## Amuc_1571 (Peptidase M22 glycoprotease), Akkermansia muciniphila

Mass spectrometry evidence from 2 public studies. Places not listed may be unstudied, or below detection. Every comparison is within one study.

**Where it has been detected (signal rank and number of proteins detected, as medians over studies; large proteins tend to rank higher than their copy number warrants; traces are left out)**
cultured cells | no. 820 of 1500 (1 study)

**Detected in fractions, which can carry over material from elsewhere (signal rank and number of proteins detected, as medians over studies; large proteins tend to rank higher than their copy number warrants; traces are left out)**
cultured cells, extracellular vesicles | no. 300 of 1200 (1 study)

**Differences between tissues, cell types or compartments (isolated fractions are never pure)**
extracellular vesicles vs EV-free supernatant — secreted fractions of Akkermansia muciniphila culture medium — 22x higher (n=3)